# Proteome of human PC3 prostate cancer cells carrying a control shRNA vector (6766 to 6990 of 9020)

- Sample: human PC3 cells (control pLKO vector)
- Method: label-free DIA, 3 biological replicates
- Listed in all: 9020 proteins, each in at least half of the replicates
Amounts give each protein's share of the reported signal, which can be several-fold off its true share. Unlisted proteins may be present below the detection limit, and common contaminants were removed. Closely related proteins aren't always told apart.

rank	gene	protein id	protein name	share (ppm)	seen in
6766	GUCY1B1	Q02153	Guanylate cyclase soluble subunit beta-1	6.5	3/3
6767	TMC6	Q7Z403	Transmembrane channel-like protein 6	6.4	3/3
6768	ABL1	P00519	Tyrosine-protein kinase ABL1	6.4	3/3
6769	PPP1R37	O75864	Protein phosphatase 1 regulatory subunit 37	6.4	3/3
6770	UQCC5	Q8WVI0	Ubiquinol-cytochrome c reductase complex assembly factor 5	6.4	3/3
6771	SPRYD3	Q8NCJ5	SPRY domain-containing protein 3	6.4	3/3
6772	GPATCH2	Q9NW75	G patch domain-containing protein 2	6.4	3/3
6773	POU3F2	P20265	POU domain, class 3, transcription factor 2	6.4	3/3
6774	BAG4	O95429	BAG family molecular chaperone regulator 4	6.4	3/3
6775	MAP2	P11137	Microtubule-associated protein 2	6.4	3/3
6776	TRAM2	Q15035	Translocating chain-associated membrane protein 2	6.4	3/3
6777	FGGY	Q96C11	FGGY carbohydrate kinase domain-containing protein	6.4	3/3
6778	UNC119	Q13432	Protein unc-119 homolog A	6.4	3/3
6779	NADK	O95544	NAD kinase	6.4	3/3
6780	MAML2	Q8IZL2	Mastermind-like protein 2	6.4	3/3
6781	STK35	Q8TDR2	Serine/threonine-protein kinase 35	6.4	3/3
6782	OAS1	P00973	2'-5'-oligoadenylate synthase 1	6.4	3/3
6783	TYW1	Q9NV66	S-adenosyl-L-methionine-dependent tRNA 4-demethylwyosine synthase TYW1	6.4	3/3
6784	CAV2	P51636	Caveolin-2	6.4	3/3
6785	CCNL2	Q96S94	Cyclin-L2	6.4	3/3
6786	ARID4B	Q4LE39	AT-rich interactive domain-containing protein 4B	6.4	3/3
6787	TIAM1	Q13009	Rho guanine nucleotide exchange factor TIAM1	6.4	3/3
6788	TLCD3A	Q8TBR7	TLC domain-containing protein 3A	6.4	3/3
6789	AP4M1	O00189	AP-4 complex subunit mu-1	6.4	3/3
6790	PPP1R3D	O95685	Protein phosphatase 1 regulatory subunit 3D	6.3	3/3
6791	POMK	Q9H5K3	Protein O-mannose kinase	6.3	3/3
6792	PSD3	Q9NYI0	PH and SEC7 domain-containing protein 3	6.3	3/3
6793	PHACTR2	O75167	Phosphatase and actin regulator 2	6.3	3/3
6794	CETN3	O15182	Centrin-3	6.3	3/3
6795	ABCC10	Q5T3U5	ATP-binding cassette sub-family C member 10	6.3	3/3
6796	NEK3	P51956	Serine/threonine-protein kinase Nek3	6.3	3/3
6797	TTYH2	Q9BSA4	Protein tweety homolog 2	6.3	3/3
6798	LDLRAP1	Q5SW96	Low density lipoprotein receptor adapter protein 1	6.3	3/3
6799	TDRD3	Q9H7E2	Tudor domain-containing protein 3	6.3	3/3
6800	INPP5B	P32019	Type II inositol 1,4,5-trisphosphate 5-phosphatase	6.3	3/3
6801	ANKRD22	Q5VYY1	Ankyrin repeat domain-containing protein 22	6.3	3/3
6802	ZCCHC2	Q9C0B9	Zinc finger CCHC domain-containing protein 2	6.3	3/3
6803	SERPINB2	P05120	Plasminogen activator inhibitor 2	6.3	3/3
6804	HPSE	Q9Y251	Heparanase	6.3	3/3
6805	RAD17	O75943	Cell cycle checkpoint protein RAD17	6.3	3/3
6806	TAOK2	Q9UL54	Serine/threonine-protein kinase TAO2	6.3	3/3
6807	SYF2	O95926	Pre-mRNA-splicing factor SYF2	6.3	3/3
6808	ARHGAP10	A1A4S6	Rho GTPase-activating protein 10	6.3	3/3
6809	SULT1A3/SULT1A4	P0DMM9	Sulfotransferase 1A3	6.3	3/3
6810	STX2	P32856	Syntaxin-2	6.3	3/3
6811	SLC12A6	Q9UHW9	Solute carrier family 12 member 6	6.3	3/3
6812	ARL14EP	Q8N8R7	ARL14 effector protein	6.3	3/3
6813	TUFT1	Q9NNX1	Tuftelin	6.3	3/3
6814	RPAP2	Q8IXW5	Putative RNA polymerase II subunit B1 CTD phosphatase RPAP2	6.3	3/3
6815	NOPCHAP1	Q8N5I9	NOP protein chaperone 1	6.3	3/3
6816	CCDC117	Q8IWD4	Coiled-coil domain-containing protein 117	6.3	3/3
6817	GSE1	Q14687	Genetic suppressor element 1	6.3	3/3
6818	CBR4	Q8N4T8	3-oxoacyl-[acyl-carrier-protein] reductase	6.3	3/3
6819	EIF4ENIF1	Q9NRA8	Eukaryotic translation initiation factor 4E transporter	6.3	3/3
6820	HMGXB4	Q9UGU5	HMG domain-containing protein 4	6.3	3/3
6821	LDHD	Q86WU2	Probable D-lactate dehydrogenase, mitochondrial	6.3	3/3
6822	GSTT2/GSTT2B	P0CG29	Glutathione S-transferase theta-2	6.3	3/3
6823	USP33	Q8TEY7	Ubiquitin carboxyl-terminal hydrolase 33	6.3	3/3
6824	DTL	Q9NZJ0	Denticleless protein homolog	6.3	3/3
6825	ABI3BP	Q7Z7G0	Target of Nesh-SH3	6.3	3/3
6826	UXT	Q9UBK9	Protein UXT	6.2	2/3
6827	HELLS	Q9NRZ9	Lymphoid-specific helicase	6.2	3/3
6828	SUOX	P51687	Sulfite oxidase, mitochondrial	6.2	3/3
6829	FHIP1A	Q05DH4	FHF complex subunit HOOK-interacting protein 1A	6.2	3/3
6830	PRCC	Q92733	Proline-rich protein PRCC	6.2	3/3
6831	ETV3	P41162	ETS translocation variant 3	6.2	3/3
6832	ASPM	Q8IZT6	Abnormal spindle-like microcephaly-associated protein	6.2	3/3
6833	SNX15	Q9NRS6	Sorting nexin-15	6.2	3/3
6834	ARL5B	Q96KC2	ADP-ribosylation factor-like protein 5B	6.2	3/3
6835	ARL5A	Q9Y689	ADP-ribosylation factor-like protein 5A	6.2	3/3
6836	NME4	O00746	Nucleoside diphosphate kinase, mitochondrial	6.2	3/3
6837	PAFAH2	Q99487	Platelet-activating factor acetylhydrolase 2, cytoplasmic	6.2	3/3
6838	SLC25A46	Q96AG3	Mitochondrial outer membrane protein SLC25A46	6.2	3/3
6839	CGREF1	Q99674	Cell growth regulator with EF hand domain protein 1	6.2	3/3
6840	DEPDC5	O75140	GATOR1 complex protein DEPDC5	6.2	3/3
6841	ORC6	Q9Y5N6	Origin recognition complex subunit 6	6.2	3/3
6842	SLC25A35	Q3KQZ1	Solute carrier family 25 member 35	6.2	3/3
6843	CDC20	Q12834	Cell division cycle protein 20 homolog	6.2	3/3
6844	PCLAF	Q15004	PCNA-associated factor	6.1	3/3
6845	USP54	Q70EL1	Ubiquitin carboxyl-terminal hydrolase 54	6.1	3/3
6846	COMMD8	Q9NX08	COMM domain-containing protein 8	6.1	3/3
6847	SYBU	Q9NX95	Syntabulin	6.1	3/3
6848	PIBF1	Q8WXW3	Progesterone-induced-blocking factor 1	6.1	3/3
6849	C1orf43	Q9BWL3	Protein C1orf43	6.1	3/3
6850	NTAQ1	Q96HA8	Protein N-terminal glutamine amidohydrolase	6.1	3/3
6851	MMACHC	Q9Y4U1	Cyanocobalamin reductase / alkylcobalamin dealkylase	6.1	3/3
6852	SERF2	P84101	Small EDRK-rich factor 2	6.1	3/3
6853	FLYWCH1	Q4VC44	FLYWCH-type zinc finger-containing protein 1	6.1	3/3
6854	INPP5A	Q14642	Inositol polyphosphate-5-phosphatase A	6.1	3/3
6855	RAPGEF1	Q13905	Rap guanine nucleotide exchange factor 1	6.1	3/3
6856	RNF141	Q8WVD5	RING finger protein 141	6.1	3/3
6857	RWDD3	Q9Y3V2	RWD domain-containing protein 3	6.1	3/3
6858	ELOVL4	Q9GZR5	Very long chain fatty acid elongase 4	6.1	3/3
6859	METTL15	A6NJ78	12S rRNA N(4)-cytidine methyltransferase METTL15	6.1	3/3
6860	EVI5L	Q96CN4	EVI5-like protein	6.1	3/3
6861	LRRC41	Q15345	Leucine-rich repeat-containing protein 41	6.1	3/3
6862	MED7	O43513	Mediator of RNA polymerase II transcription subunit 7	6.1	3/3
6863	RAB3B	P20337	Ras-related protein Rab-3B	6.1	3/3
6864	OSCP1	Q8WVF1	Protein OSCP1	6.1	3/3
6865	EFEMP1	Q12805	EGF-containing fibulin-like extracellular matrix protein 1	6.1	3/3
6866	ERBB2	P04626	Receptor tyrosine-protein kinase erbB-2	6.1	3/3
6867	ELAC1	Q9H777	Zinc phosphodiesterase ELAC protein 1	6.1	3/3
6868	CXCL6	P80162	C-X-C motif chemokine 6	6.1	3/3
6869	KCTD2	Q14681	BTB/POZ domain-containing protein KCTD2	6.1	3/3
6870	HECA	Q9UBI9	Headcase protein homolog	6.1	3/3
6871	NUDT6	P53370	Nucleoside diphosphate-linked moiety X motif 6	6	3/3
6872	MAGI3	Q5TCQ9	Membrane-associated guanylate kinase, WW and PDZ domain-containing protein 3	6	3/3
6873	KIAA0930	Q6ICG6	Uncharacterized protein KIAA0930	6	3/3
6874	ARHGAP32	A7KAX9	Rho GTPase-activating protein 32	6	3/3
6875	MRPL52	Q86TS9	Large ribosomal subunit protein mL52	6	3/3
6876	FAHD2B	Q6P2I3	Oxaloacetate tautomerase FAHD2B, mitochondrial	6	3/3
6877	SMURF2	Q9HAU4	E3 ubiquitin-protein ligase SMURF2	6	3/3
6878	DHX34	Q14147	Probable ATP-dependent RNA helicase DHX34	6	3/3
6879	ARPP19	P56211	cAMP-regulated phosphoprotein 19	6	3/3
6880	FGFR1	P11362	Fibroblast growth factor receptor 1	6	3/3
6881	FAT1	Q14517	Protocadherin Fat 1	6	3/3
6882	YAE1	Q9NRH1	Protein YAE1 homolog	6	3/3
6883	MINK1	Q8N4C8	Misshapen-like kinase 1	6	3/3
6884	GTPBP6	O43824	Putative GTP-binding protein 6	6	3/3
6885	SLC39A11	Q8N1S5	Zinc transporter ZIP11	6	3/3
6886	MED11	Q9P086	Mediator of RNA polymerase II transcription subunit 11	6	3/3
6887	TYW3	Q6IPR3	tRNA wybutosine-synthesizing protein 3 homolog	6	3/3
6888	ERN1	O75460	Serine/threonine-protein kinase/endoribonuclease IRE1	6	3/3
6889	ZNF277	Q9NRM2	Zinc finger protein 277	6	3/3
6890	CEP135	Q66GS9	Centrosomal protein of 135 kDa	6	3/3
6891	SMYD4	Q8IYR2	Protein-lysine N-methyltransferase SMYD4	6	3/3
6892	PKNOX1	P55347	Homeobox protein PKNOX1	6	3/3
6893	JRKL	Q9Y4A0	Jerky protein homolog-like	6	3/3
6894	TUSC3	Q13454	Dolichyl-diphosphooligosaccharide--protein glycosyltransferase subunit TUSC3	5.9	3/3
6895	PIK3CD	O00329	Phosphatidylinositol 4,5-bisphosphate 3-kinase catalytic subunit delta isoform	5.9	3/3
6896	CDKN2B	P42772	Cyclin-dependent kinase 4 inhibitor B	5.9	3/3
6897	KANSL1	Q7Z3B3	KAT8 regulatory NSL complex subunit 1	5.9	3/3
6898	GPS2	Q13227	G protein pathway suppressor 2	5.9	2/3
6899	MRPS33	Q9Y291	Small ribosomal subunit protein mS33	5.9	3/3
6900	MCUB	Q9NWR8	Calcium uniporter regulatory subunit MCUb, mitochondrial	5.9	3/3
6901	RAD1	O60671	Cell cycle checkpoint protein RAD1	5.9	3/3
6902	CDK19	Q9BWU1	Cyclin-dependent kinase 19	5.9	3/3
6903	OPHN1	O60890	Oligophrenin-1	5.9	3/3
6904	WWC2	Q6AWC2	Protein WWC2	5.9	3/3
6905	CTSF	Q9UBX1	Cathepsin F	5.9	3/3
6906	PLEKHM1	Q9Y4G2	Pleckstrin homology domain-containing family M member 1	5.9	3/3
6907	NPHP4	O75161	Nephrocystin-4	5.9	3/3
6908	SSBP3	Q9BWW4	Single-stranded DNA-binding protein 3	5.9	3/3
6909	KIF20A	O95235	Kinesin-like protein KIF20A	5.9	3/3
6910	CLDN3	O15551	Claudin-3	5.9	3/3
6911	BRF1	Q92994	Transcription factor IIIB 90 kDa subunit	5.9	3/3
6912	PHF20L1	A8MW92	PHD finger protein 20-like protein 1	5.9	3/3
6913	NFKBIB	Q15653	NF-kappa-B inhibitor beta	5.9	3/3
6914	SPPL2B	Q8TCT7	Signal peptide peptidase-like 2B	5.9	3/3
6915	KMT2B	Q9UMN6	Histone-lysine N-methyltransferase 2B	5.9	3/3
6916	SCYL3	Q8IZE3	Protein-associating with the carboxyl-terminal domain of ezrin	5.9	3/3
6917	ZNF592	Q92610	Zinc finger protein 592	5.9	3/3
6918	AMMECR1L	Q6DCA0	AMMECR1-like protein	5.9	3/3
6919	ITPKA	P23677	Inositol-trisphosphate 3-kinase A	5.9	3/3
6920	CENPU	Q71F23	Centromere protein U	5.9	3/3
6921	SYNC	Q9H7C4	Syncoilin	5.9	3/3
6922	NCBP2AS2	Q69YL0	Protein NCBP2AS2	5.9	3/3
6923	PIK3R3	Q92569	Phosphatidylinositol 3-kinase regulatory subunit gamma	5.9	3/3
6924	SPRED2	Q7Z698	Sprouty-related, EVH1 domain-containing protein 2	5.9	3/3
6925	L3MBTL2	Q969R5	Lethal(3)malignant brain tumor-like protein 2	5.9	3/3
6926	PIGL	Q9Y2B2	N-acetylglucosaminyl-phosphatidylinositol de-N-acetylase	5.8	3/3
6927	ATF2	P15336	Cyclic AMP-dependent transcription factor ATF-2	5.8	3/3
6928	RANGRF	Q9HD47	Ran guanine nucleotide release factor	5.8	3/3
6929	UGT8	Q16880	2-hydroxyacylsphingosine 1-beta-galactosyltransferase	5.8	3/3
6930	CTBS	Q01459	Di-N-acetylchitobiase	5.8	3/3
6931	ADNP2	Q6IQ32	Activity-dependent neuroprotector homeobox protein 2	5.8	3/3
6932	SYNE3	Q6ZMZ3	Nesprin-3	5.8	3/3
6933	RNF13	O43567	E3 ubiquitin-protein ligase RNF13	5.8	3/3
6934	SATB1	Q01826	DNA-binding protein SATB1	5.8	3/3
6935	GARRE1	O15063	Granule associated Rac and RHOG effector protein 1	5.8	3/3
6936	CFAP410	O43822	Cilia- and flagella-associated protein 410	5.8	3/3
6937	ATP8B2	P98198	Phospholipid-transporting ATPase ID	5.8	3/3
6938	HIRIP3	Q9BW71	HIRA-interacting protein 3	5.8	3/3
6939	SESN2	P58004	Sestrin-2	5.8	3/3
6940	DENND2B	P78524	DENN domain-containing protein 2B	5.8	3/3
6941	MIS18BP1	Q6P0N0	Mis18-binding protein 1	5.8	3/3
6942	COA1	Q9GZY4	Cytochrome c oxidase assembly factor 1 homolog	5.8	3/3
6943	CARMIL2	Q6F5E8	Capping protein, Arp2/3 and myosin-I linker protein 2	5.8	3/3
6944	GINM1	Q9NU53	Glycoprotein integral membrane protein 1	5.8	3/3
6945	SKA1	Q96BD8	SKA complex subunit 1	5.8	3/3
6946	ELFN2	Q5R3F8	Protein phosphatase 1 regulatory subunit 29	5.8	3/3
6947	ZDHHC7	Q9NXF8	Palmitoyltransferase ZDHHC7	5.8	3/3
6948	TICAM1	Q8IUC6	TIR domain-containing adapter molecule 1	5.8	3/3
6949	BHLHE41	Q9C0J9	Class E basic helix-loop-helix protein 41	5.8	3/3
6950	ZHX3	Q9H4I2	Zinc fingers and homeoboxes protein 3	5.8	3/3
6951	RNF167	Q9H6Y7	E3 ubiquitin-protein ligase RNF167	5.8	3/3
6952	LIN52	Q52LA3	Protein lin-52 homolog	5.8	3/3
6953	PTTG1	O95997	Securin	5.8	3/3
6954	FOSL2	P15408	Fos-related antigen 2	5.8	3/3
6955	PUS10	Q3MIT2	tRNA pseudouridine synthase Pus10	5.8	3/3
6956	CKAP2L	Q8IYA6	Cytoskeleton-associated protein 2-like	5.8	3/3
6957	GPRASP2	Q96D09	G-protein coupled receptor-associated sorting protein 2	5.8	3/3
6958	BICC1	Q9H694	Protein bicaudal C homolog 1	5.8	3/3
6959	EEIG2	Q5T8I3	EEIG family member 2	5.8	3/3
6960	ARHGAP42	A6NI28	Rho GTPase-activating protein 42	5.8	3/3
6961	LMCD1	Q9NZU5	LIM and cysteine-rich domains protein 1	5.8	3/3
6962	FAM199X	Q6PEV8	Protein FAM199X	5.8	3/3
6963	LZTR1	Q8N653	Leucine-zipper-like transcriptional regulator 1	5.7	3/3
6964	UCK1	Q9HA47	Uridine-cytidine kinase 1	5.7	3/3
6965	ZNF740	Q8NDX6	Zinc finger protein 740	5.7	3/3
6966	CCDC186	Q7Z3E2	Coiled-coil domain-containing protein 186	5.7	3/3
6967	SFXN2	Q96NB2	Sideroflexin-2	5.7	2/3
6968	GPRIN1	Q7Z2K8	G protein-regulated inducer of neurite outgrowth 1	5.7	3/3
6969	DMAC2L	Q99766	ATP synthase subunit s, mitochondrial	5.7	3/3
6970	ABHD13	Q7L211	Protein ABHD13	5.7	3/3
6971	TSKU	Q8WUA8	Tsukushi	5.7	3/3
6972	GRAMD4	Q6IC98	GRAM domain-containing protein 4	5.7	3/3
6973	MAPK7	Q13164	Mitogen-activated protein kinase 7	5.7	3/3
6974	ST3GAL2	Q16842	CMP-N-acetylneuraminate-beta-galactosamide-alpha-2,3-sialyltransferase 2	5.7	3/3
6975	TACC2	O95359	Transforming acidic coiled-coil-containing protein 2	5.7	3/3
6976	NACC2	Q96BF6	Nucleus accumbens-associated protein 2	5.7	3/3
6977	DAB2IP	Q5VWQ8	Disabled homolog 2-interacting protein	5.7	3/3
6978	SENP5	Q96HI0	Sentrin-specific protease 5	5.7	3/3
6979	MACIR	Q96GV9	Macrophage immunometabolism regulator	5.7	3/3
6980	PHLDA3	Q9Y5J5	Pleckstrin homology-like domain family A member 3	5.7	3/3
6981	NAV1	Q8NEY1	Neuron navigator 1	5.7	3/3
6982	FBRS	Q9HAH7	Probable fibrosin-1	5.7	3/3
6983	OTUD3	Q5T2D3	OTU domain-containing protein 3	5.7	3/3
6984	HERPUD2	Q9BSE4	Homocysteine-responsive endoplasmic reticulum-resident ubiquitin-like domain member 2 protein	5.7	3/3
6985	TBX3	O15119	T-box transcription factor TBX3	5.7	3/3
6986	PTAR1	Q7Z6K3	Protein prenyltransferase alpha subunit repeat-containing protein 1	5.7	3/3
6987	KNL1	Q8NG31	Outer kinetochore KNL1 complex subunit KNL1	5.7	3/3
6988	TRHDE	Q9UKU6	Thyrotropin-releasing hormone-degrading ectoenzyme	5.7	3/3
6989	TGFBR1	P36897	TGF-beta receptor type-1	5.7	3/3
6990	EPS8L1	Q8TE68	Epidermal growth factor receptor kinase substrate 8-like protein 1	5.7	3/3